## FCY21 – Purine-cytosine permease FCY21, Saccharomyces cerevisiae

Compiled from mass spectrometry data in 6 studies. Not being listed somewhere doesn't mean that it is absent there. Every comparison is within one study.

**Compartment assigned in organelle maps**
- plasma membrane  yeast cells

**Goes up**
- vps1 deletion vs wild type [vacuoles isolated from Saccharomyces cerevisiae cells]: 2.5× (n=3)

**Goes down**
- Zeocin vs untreated, in wild-type cells [chromatin fraction of alpha-factor G1-arrested Saccharomyces cerevisiae cells]: 1.4× (n=3)

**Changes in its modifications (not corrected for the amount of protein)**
- S24 phosphorylation (P40039): nitrogen starvation vs exponential growth, wild type [Saccharomyces cerevisiae wild-type cells grown in synthetic dextrose complete medium]: 3.5× higher (n=6)
- S33 phosphorylation (P40039): nitrogen starvation vs exponential growth, wild type [Saccharomyces cerevisiae wild-type cells grown in synthetic dextrose complete medium]: 2.2× higher (n=6)
- S43 phosphorylation (P40039): nitrogen starvation vs exponential growth, wild type [Saccharomyces cerevisiae wild-type cells grown in synthetic dextrose complete medium]: 5.7× lower (n=6)
- S43 and/or T46 phosphorylation (P40039): Ppz1 overexpression vs wild type, 240 min in galactose [Saccharomyces cerevisiae BY4741 and GAL1-PPZ1 strain cells grown on raffinose and shifted to galactose]: 2.9× higher (n=4)
- T46 phosphorylation (P40039): rapamycin for 1 h vs untreated, in npr1 deletion cells [Saccharomyces cerevisiae cells grown in synthetic dextrose complete medium]: 1.6× lower (n=3)